# Small molecules detected in organic ground beef (Bos taurus) by LC-MS/MS

Organic ground beef was extracted in ethanol and analysed by reversed-phase liquid chromatography coupled to positive-mode tandem mass spectrometry. Compounds were identified by matching fragment spectra to spectral libraries. The wider study examined meats with and without added tetracycline.

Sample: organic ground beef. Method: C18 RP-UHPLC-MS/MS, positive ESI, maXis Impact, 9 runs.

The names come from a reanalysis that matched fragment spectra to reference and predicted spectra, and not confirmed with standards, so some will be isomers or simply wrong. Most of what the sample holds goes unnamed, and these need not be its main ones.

Anserine: seen in 9 of 9 runs; Carnosine: seen in 9 of 9 runs; Histidine: seen in 8 of 9 runs; Phenylalanine: seen in 3 of 9 runs; N-Acetylhistidine: seen in 2 of 9 runs; Tyrosyl-Valine: seen in 2 of 9 runs; Valylphenylalanine: seen in 2 of 9 runs.

Carnosine and its methylated form anserine, both typical of skeletal muscle, are found in every run; histidine and N-acetylhistidine are also detected. The short dipeptides detected are plausible products of protein breakdown in stored meat, though library matching cannot always tell apart dipeptides with the same residues in reverse order.